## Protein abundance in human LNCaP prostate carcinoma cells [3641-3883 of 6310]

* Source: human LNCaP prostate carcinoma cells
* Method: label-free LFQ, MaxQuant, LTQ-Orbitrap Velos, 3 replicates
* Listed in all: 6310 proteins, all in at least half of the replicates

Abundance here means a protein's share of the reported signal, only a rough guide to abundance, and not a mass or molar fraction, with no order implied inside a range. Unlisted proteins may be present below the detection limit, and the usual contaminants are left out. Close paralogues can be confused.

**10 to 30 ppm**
Gene	Protein
ABHD5	1-acylglycerol-3-phosphate O-acyltransferase ABHD5
ACTR8	Actin-related protein 8
AK6	Adenylate kinase isoenzyme 6
AKAP5	A-kinase anchor protein 5
ANKRD13A	Ankyrin repeat domain-containing protein 13A
ANO6	Anoctamin-6
APIP	Methylthioribulose-1-phosphate dehydratase
ARAP1	Arf-GAP with Rho-GAP domain, ANK repeat and PH domain-containing protein 1
ARFGAP1	ADP-ribosylation factor GTPase-activating protein 1
ARFGAP3	ADP-ribosylation factor GTPase-activating protein 3
ARHGAP18	Rho GTPase-activating protein 18
ARL2BP	ADP-ribosylation factor-like protein 2-binding protein
ATL2	Atlastin-2
ATP7A	Copper-transporting ATPase 1
ATP8B1	Phospholipid-transporting ATPase IC
ATP9A	Probable phospholipid-transporting ATPase IIA
B3KWT6	cDNA FLJ43800 fis, clone TESTI4000349, highly similar to E3 ubiquitin-protein ligase HECTD1
B4GALT1	Beta-1,4-galactosyltransferase 1
BACC1	BPTF-associated chromatin complex component 1
BICD1	Protein bicaudal D homolog 1
BRD1	Bromodomain-containing protein 1
C7orf28A	UPF0550 protein C7orf28
CBL	E3 ubiquitin-protein ligase CBL
CCNK	Cyclin-K
CD276	CD276 antigen
CDCP1	CUB domain-containing protein 1
CDKN1B	Cyclin-dependent kinase inhibitor 1B
CERT1	Ceramide transfer protein
CFDP1	Craniofacial development protein 1
CGN	Cingulin
CHD2	Chromodomain-helicase-DNA-binding protein 2
CHMP6	Charged multivesicular body protein 6
CNOT3	CCR4-NOT transcription complex subunit 3
COPS7B	COP9 signalosome complex subunit 7b
COQ3	Ubiquinone biosynthesis O-methyltransferase, mitochondrial
CORO7	Coronin-7
COX14	Cytochrome c oxidase assembly protein COX14
CRIP2	Cysteine-rich protein 2
CSNK1D	Casein kinase I isoform delta
CWC22	Pre-mRNA-splicing factor CWC22 homolog
CYFIP2	Cytoplasmic FMR1-interacting protein 2
DDX51	ATP-dependent RNA helicase DDX51
DDX55	ATP-dependent RNA helicase DDX55
DENND10/DENND10P1	DENN domain-containing protein 10
DHX38	Pre-mRNA-splicing factor ATP-dependent RNA helicase PRP16
DHX57	Putative ATP-dependent RNA helicase DHX57
DIPK2A	Divergent protein kinase domain 2A
DNAJC16	DnaJ homolog subfamily C member 16
DSG2	Desmoglein-2
DTX3L	E3 ubiquitin-protein ligase DTX3L
EBP	3-beta-hydroxysteroid-Delta(8),Delta(7)-isomerase
EIF4ENIF1	Eukaryotic translation initiation factor 4E transporter
ENPP1	Ectonucleotide pyrophosphatase/phosphodiesterase family member 1
ENPP4	Bis(5'-adenosyl)-triphosphatase ENPP4
EPN3	Epsin-3
ERBIN	Erbin
ETFRF1	Electron transfer flavoprotein regulatory factor 1
EVPL	Envoplakin
EXOC8	Exocyst complex component 8
EXOSC7	Exosome complex component RRP42
FARS2	Phenylalanine--tRNA ligase, mitochondrial
FBH1	F-box DNA helicase 1
FBXO30	F-box only protein 30
FIP1L1	Pre-mRNA 3'-end-processing factor FIP1
GATAD1	GATA zinc finger domain-containing protein 1
GATB	Glutamyl-tRNA(Gln) amidotransferase subunit B, mitochondrial
GGA1	ADP-ribosylation factor-binding protein GGA1
GNB1L	Guanine nucleotide-binding protein subunit beta-like protein 1
GPKOW	G-patch domain and KOW motifs-containing protein
GSE1	Genetic suppressor element 1
GTF3C3	General transcription factor 3C polypeptide 3
H2AZ1/H2AZ2	Histone H2A.Z
HACD2	Very-long-chain (3R)-3-hydroxyacyl-CoA dehydratase 2
HBS1L	HBS1-like protein
HEATR5B	HEAT repeat-containing protein 5B
HEATR6	HEAT repeat-containing protein 6
HECTD3	E3 ubiquitin-protein ligase HECTD3
HGH1	Protein HGH1 homolog
HIF1AN	Hypoxia-inducible factor 1-alpha inhibitor
HIP1R	Huntingtin-interacting protein 1-related protein
HOGA1	4-hydroxy-2-oxoglutarate aldolase, mitochondrial
HOXB13	Homeobox protein Hox-B13
IMP4	U3 small nucleolar ribonucleoprotein protein IMP4
INTS9	Integrator complex subunit 9
IRAK4	Interleukin-1 receptor-associated kinase 4
IRF6	Interferon regulatory factor 6
ITGA6	Integrin alpha-6
IVNS1ABP	Influenza virus NS1A-binding protein
KAZN	Kazrin
KBTBD6	Kelch repeat and BTB domain-containing protein 6
KDM2B	Lysine-specific demethylase 2B
KDM5A	Lysine-specific demethylase 5A
KDM5C	Lysine-specific demethylase 5C
KIF13B	Putative uncharacterized protein KIF13B
KMT2A	Histone-lysine N-methyltransferase 2A
KNTC1	Kinetochore-associated protein 1
KRAS	GTPase KRas
LARP4B	La-related protein 4B
LDAH	Lipid droplet-associated hydrolase
LIPT2	Octanoyl-[acyl-carrier-protein]:protein N-octanoyltransferase LIPT2, mitochondrial
LRCH3	DISP complex protein LRCH3
LTV1	Protein LTV1 homolog
MAD2L1	Mitotic spindle assembly checkpoint protein MAD2A
MAL2	Protein MAL2
MAP1LC3B2/MAP1LC3B	Microtubule-associated protein 1 light chain 3 beta 2
MED17	Mediator of RNA polymerase II transcription subunit 17
MFSD5	Molybdate-anion transporter
MIGA1	Mitoguardin 1
MINPP1	Multiple inositol polyphosphate phosphatase 1
MNAT1	CDK-activating kinase assembly factor MAT1
MPC2	Mitochondrial pyruvate carrier 2
MT-ND5	NADH-ubiquinone oxidoreductase chain 5
MTFR1L	Mitochondrial fission regulator 1-like
MTMR2	Phosphatidylinositol-3,5-bisphosphate 3-phosphatase MTMR2
MTO1	5-taurinomethyluridine-[tRNA] synthase subunit MTO1, mitochondrial
MTRES1	Mitochondrial transcription rescue factor 1
MYO5C	Unconventional myosin-Vc
NAA35	N-alpha-acetyltransferase 35, NatC auxiliary subunit
NBN	Nibrin
NCOA6	Nuclear receptor coactivator 6
NDUFAF3	NADH dehydrogenase [ubiquinone] 1 alpha subcomplex assembly factor 3
NEO1	Neogenin
NF2	Merlin
NFKB2	Nuclear factor NF-kappa-B p100 subunit
NHLRC3	NHL repeat-containing protein 3
NME7	Nucleoside diphosphate kinase homolog 7
NSMCE4A	Non-structural maintenance of chromosomes element 4 homolog A
NUDT3	Diphosphoinositol polyphosphate phosphohydrolase 1
NUDT6	Nucleoside diphosphate-linked moiety X motif 6
OSBPL11	Oxysterol-binding protein-related protein 11
OSBPL9	Oxysterol-binding protein-related protein 9
P3H1	Prolyl 3-hydroxylase 1
PAN2	PAN2-PAN3 deadenylation complex catalytic subunit PAN2
PDCD10	Programmed cell death protein 10
PDE12	2',5'-phosphodiesterase 12
PDP1	[Pyruvate dehydrogenase [acetyl-transferring]]-phosphatase 1, mitochondrial
PEX11G	Peroxisomal membrane protein 11C
PIP4P1	Type 1 phosphatidylinositol 4,5-bisphosphate 4-phosphatase
PLEKHA6	Pleckstrin homology domain-containing family A member 6
PLPBP	Pyridoxal phosphate homeostasis protein
PLS1	Plastin-1
POLR3G	DNA-directed RNA polymerase III subunit RPC7
PPAN	Suppressor of SWI4 1 homolog
PPFIA2	Liprin-alpha-2
PPHLN1	Periphilin-1
PPIG	Peptidyl-prolyl cis-trans isomerase G
PPIP5K2	Inositol hexakisphosphate and diphosphoinositol-pentakisphosphate kinase 2
PPM1B	Protein phosphatase 1B
PPM1H	Protein phosphatase 1H
PPP1R9A	Neurabin-1
PPP4C	Serine/threonine-protein phosphatase 4 catalytic subunit
PRAF2	PRA1 family protein 2
PRKAB1	5'-AMP-activated protein kinase subunit beta-1
PRMT6	Protein arginine N-methyltransferase 6
PRPS2	Ribose-phosphate pyrophosphokinase 2
PRXL2A	Peroxiredoxin-like 2A
PTPN13	Tyrosine-protein phosphatase non-receptor type 13
PYGM	Glycogen phosphorylase, muscle form
QPCTL	Glutaminyl-peptide cyclotransferase-like protein
QSOX1	Sulfhydryl oxidase 1
R3HDM4	R3H domain-containing protein 4
RAB22A	Ras-related protein Rab-22A
RAB23	Ras-related protein Rab-23
RAB25	Ras-related protein Rab-25
RAB3A	Ras-related protein Rab-3A
RABGGTB	Geranylgeranyl transferase type-2 subunit beta
RB1	Retinoblastoma-associated protein
RBFOX2	RNA binding protein fox-1 homolog 2
RBM22	Pre-mRNA-splicing factor RBM22
RBM38	RNA-binding protein 38
RBMXL1	RNA binding motif protein, X-linked-like-1
RDH14	Retinol dehydrogenase 14
RELA	Transcription factor p65
RINT1	RAD50-interacting protein 1
RMND5A	E3 ubiquitin-protein transferase RMND5A
RNF7	RING-box protein 2
RPTOR	Regulatory-associated protein of mTOR
RPUSD2	Pseudouridylate synthase RPUSD2
RRM2B	Ribonucleoside-diphosphate reductase subunit M2 B
RSU1	Ras suppressor protein 1
RTKN	Rhotekin
SCAF4	SR-related and CTD-associated factor 4
SH3BGRL	Adapter SH3BGRL
SLC1A4	Neutral amino acid transporter A
SLC25A32	Solute carrier family 25 member 32
SLC27A1	Long-chain fatty acid transport protein 1
SLC35B2	Adenosine 3'-phospho 5'-phosphosulfate transporter 1
SLC38A10	Solute carrier family 38 member 10
SLC44A1	Choline transporter-like protein 1
SLTM	SAFB-like transcription modulator
SMAP	Small acidic protein
SMAP2	Stromal membrane-associated protein 2
SMARCAL1	SWI/SNF-related matrix-associated actin-dependent regulator of chromatin subfamily A-like protein 1
SMC5	Structural maintenance of chromosomes protein 5
SNAPIN	SNARE-associated protein Snapin
SNUPN	Snurportin-1
SPECC1L	Cytospin-A
SPG11	Spatacsin
SPIN1	Spindlin-1
SPTLC2	Serine palmitoyltransferase 2
SRCIN1	SRC kinase signaling inhibitor 1
SSU72	RNA polymerase II subunit A C-terminal domain phosphatase SSU72
STAMBP	STAM-binding protein
STAP2	Signal-transducing adaptor protein 2
STAU2	Double-stranded RNA-binding protein Staufen homolog 2
STK38	Serine/threonine-protein kinase 38
STX18	Syntaxin-18
STX3	Syntaxin-3
SUGP1	SURP and G-patch domain-containing protein 1
SUOX	Sulfite oxidase, mitochondrial
TBC1D13	TBC1 domain family member 13
TBPL1	TATA box-binding protein-like 1
TERF2IP	Telomeric repeat-binding factor 2-interacting protein 1
THUMPD3	tRNA (guanine(6)-N(2))-methyltransferase THUMP3
TMEM161B	Transmembrane protein 161B
TMEM223	Transmembrane protein 223
TMEM30A	Cell cycle control protein 50A
TMPRSS2	Transmembrane protease serine 2
TOM1L2	TOM1-like protein 2
TRAPPC13	Trafficking protein particle complex subunit 13
TRIM24	Transcription intermediary factor 1-alpha
TRIT1	tRNA dimethylallyltransferase
TRUB2	Pseudouridylate synthase TRUB2, mitochondrial
TSEN34	tRNA-splicing endonuclease subunit Sen34
TXNDC15	Thioredoxin domain-containing protein 15
UBAC1	Ubiquitin-associated domain-containing protein 1
UBL5	Ubiquitin-like protein 5
URI1	Unconventional prefoldin RPB5 interactor 1
USP13	Ubiquitin carboxyl-terminal hydrolase 13
VPS18	Vacuolar protein sorting-associated protein 18 homolog
VPS37C	Vacuolar protein sorting-associated protein 37C
WDR41	WD repeat-containing protein 41
WDSUB1	WD repeat, SAM and U-box domain-containing protein 1
XRCC1	DNA repair protein XRCC1
XYLB	Xylulose kinase
YBEY	Endoribonuclease YbeY
ZFYVE16	Zinc finger FYVE domain-containing protein 16
ZMAT2	Zinc finger matrin-type protein 2
ZNF318	Zinc finger protein 318
ZNF346	Zinc finger protein 346
ZNF800	Zinc finger protein 800
ZNRD2	Protein ZNRD2
ZZEF1	Zinc finger ZZ-type and EF-hand domain-containing protein 1